**TGFBI (Transforming growth factor-beta-induced protein ig-h3) in Equus caballus**

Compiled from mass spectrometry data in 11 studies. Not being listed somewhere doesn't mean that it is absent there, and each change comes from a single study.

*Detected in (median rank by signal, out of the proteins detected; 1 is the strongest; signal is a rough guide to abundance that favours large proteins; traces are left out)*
- deep digital flexor tendon; no. 41 of 3900 (1 study)
- articular cartilage; no. 39 of 3000 (1 study)
- common digital extensor tendon; no. 50 of 3800 (1 study)
- superficial digital flexor tendon; no. 57 of 4600 (1 study)
- synovial fluid; no. 65 of 670 (1 study)
- dental pulp; no. 120 of 880 (1 study)
- right ventricle; no. 430 of 4600 (1 study)
- left atrium; no. 500 of 3100 (3 studies, 450 to 920)
- right atrium; no. 620 of 3900 (2 studies, 490 to 740)
- myofibroblasts; no. 640 of 3200 (1 study)
- endometrium; no. 560 of 2000 (1 study)
- left ventricle; no. 780 of 3600 (2 studies, 530 to 1000)

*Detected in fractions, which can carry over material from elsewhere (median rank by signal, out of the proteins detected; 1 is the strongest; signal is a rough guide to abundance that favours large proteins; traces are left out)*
- myofibroblasts, culture medium; no. 25 of 610 (1 study)
- co-culture, culture medium; no. 25 of 600 (1 study)
- blood plasma, depleted of abundant proteins; no. 100 of 930 (1 study)
- synovial fluid, depleted of abundant proteins; no. 71 of 280 (1 study)